## Peptidase A1 domain-containing protein (OsJ_18491), Oryza sativa

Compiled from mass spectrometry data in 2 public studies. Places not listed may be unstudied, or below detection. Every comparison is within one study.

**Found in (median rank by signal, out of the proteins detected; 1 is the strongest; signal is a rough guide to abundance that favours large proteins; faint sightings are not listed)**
• cultured cells: rank 670 of 1900 (1 study)
• leaf: rank 3700 of 7800 (1 study)

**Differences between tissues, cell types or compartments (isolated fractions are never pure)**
• seed vs leaf — Oryza sativa — 2.2× lower (n=3)